## MSR1 Macrophage scavenger receptor types I and II, Homo sapiens

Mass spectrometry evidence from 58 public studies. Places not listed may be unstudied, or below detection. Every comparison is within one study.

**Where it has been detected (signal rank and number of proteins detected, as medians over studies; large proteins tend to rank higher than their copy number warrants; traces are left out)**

- monocyte-derived macrophages | rank 1100 of 5700 (6 studies, 470 to 2200)
- bronchoalveolar lavage fluid | rank 970 of 3300 (2 studies, 630 to 1300)
- synovial membrane | rank 1500 of 7000 (1 study)
- iPSC-derived macrophages | rank 1300 of 5300 (3 studies, 880 to 1900)
- circulating osteoprogenitor cells | rank 1100 of 2900 (1 study)
- craniopharyngioma | rank 1800 of 5300 (1 study)
- sonicate fluid | rank 1400 of 2700 (1 study)
- lung | rank 2700 of 8800 (3 studies, 2600 to 3800)
- tumor-associated macrophages | rank 2000 of 4700 (2 studies, 1100 to 2900)
- thoracic aorta | rank 2500 of 6800 (1 study)
- THP-1 macrophages | rank 2200 of 4800 (6 studies, 880 to 4900)
- macrophages | rank 2100 of 3900 (1 study)
- iPSC-derived microglia | rank 2400 of 4500 (2 studies, 1300 to 3500)
- breast tumor | rank 3000 of 6700 (1 study)
- carotid atherosclerotic plaque | rank 2400 of 4400 (1 study)
- THP-1 cells (Homo sapiens with Mycobacterium marinum) | rank 2100 of 3100 (1 study)
- high-grade glioma | rank 2600 of 4600 (1 study)
- pleura | rank 2900 of 5500 (1 study)
- pancreatic tumor | rank 3800 of 8200 (2 studies, 2700 to 5000)
- metastatic pancreatic ductal adenocarcinoma tumor | rank 3500 of 7000 (1 study)
- pelvis bone marrow | rank 3200 of 5500 (1 study)
- A2780 cells | rank 3700 of 7300 (1 study)
- vertebra | rank 3300 of 5700 (1 study)
- BJ-5ta cells | rank 3700 of 6400 (1 study)
- skull | rank 3300 of 5100 (1 study)
- adrenal gland | rank 3600 of 6300 (1 study)
- vertebra bone marrow | rank 3500 of 5400 (1 study)
- pelvis | rank 3700 of 5400 (1 study)
- myocardium | rank 3900 of 6000 (1 study)
- liver | rank 4200 of 6300 (4 studies, 3300 to 5500)
- colorectal tumor | rank 5300 of 10000 (1 study)
- melanoma | rank 4900 of 7300 (1 study)
- ovarian tumor | rank 5300 of 8100 (2 studies, 4800 to 5700)

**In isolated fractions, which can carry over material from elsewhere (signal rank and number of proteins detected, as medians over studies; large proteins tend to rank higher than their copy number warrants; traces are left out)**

- THP-1 macrophages, lipid droplets | rank 440 of 1600 (1 study)

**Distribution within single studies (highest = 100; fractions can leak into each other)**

- Kupffer cells 100

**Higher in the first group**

- osteogenic induction for 14 days vs growth medium (day 0), mock control cells, in human ASC/TERT1 adipose-derived mesenchymal stem cells carrying an empty vector: 3.2x (n=3)
- M2a (M-CSF, then IL-4 and IL-13) vs M1 (GM-CSF, then LPS and IFN-γ), in primary human monocyte-derived macrophages differentiated in vitro from blood CD14+ monocytes: 6.1x (n=4)
- M2c (M-CSF, then IL-10) vs M1 (GM-CSF, then LPS and IFN-γ), in primary human monocyte-derived macrophages differentiated in vitro from blood CD14+ monocytes: 7.5x (n=4)
- extracellular ORF8 (48 h) vs mock, in human monocyte-derived M1 macrophages (M-CSF differentiated, then LPS and IFN-γ for 2 days): 1.8x (n=3)
- CAF-induced MDSC vs immature dendritic cells, in monocyte-derived myeloid cells from healthy human blood donors: 1.5x (n=3)

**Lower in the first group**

- iPSC 201B7 vs parental dermal fibroblasts, in human induced pluripotent stem cells 201B7 vs human dermal fibroblasts HDF1388 in culture: quantified only in Fibroblasts (n=3)
- IFNγ plus LPS (48 h) vs untreated, in macrophages differentiated from human induced pluripotent stem cells: 2.8x (n=3)
- IFNγ plus LPS vs IL-4 (48 h), in macrophages differentiated from human induced pluripotent stem cells: 2x (n=3)
- large cell neuroendocrine carcinoma vs adenocarcinoma, in early-stage non-small cell lung cancer tumours: 1.3x (n=10)
- M1 polarization (LPS + IFN-gamma) vs M2 polarization (IL-4 + IL-13), in in vitro polarized macrophages derived from blood monocytes of healthy donors: 2.1x (n=3)
- periprosthetic joint infection vs non-infectious arthroplasty failure, in sonicate fluid from arthroplasty components removed at revision surgery from people: 3.6x (n=24)
- LPS + IFNγ (48 h) vs PBS control, in PMA-differentiated human THP-1 macrophages: 2.6x (n=4)
- OPE mixture 1:20,000 vs vehicle, in human THP-1 macrophages: 1.8x (n=3)

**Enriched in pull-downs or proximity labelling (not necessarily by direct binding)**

- V5-MSR1 pull-down vs V5-EGFP pull-down, both after IFNα, in anti-V5 pull-downs from human A549 cells expressing doxycycline-induced V5-tagged proteins: quantified only in MSR1 IFN (n=3)